## OXSR1 (Serine/threonine-protein kinase OSR1) in Felis catus

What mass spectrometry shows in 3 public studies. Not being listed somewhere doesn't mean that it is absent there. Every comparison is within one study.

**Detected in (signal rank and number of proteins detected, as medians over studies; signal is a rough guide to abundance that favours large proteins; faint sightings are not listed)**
oocytes: #1100 of 3200 (1 study)
skeletal muscle: #970 of 2100 (1 study)
renal cortex: #1200 of 2600 (1 study)
renal medulla: #1100 of 2400 (1 study)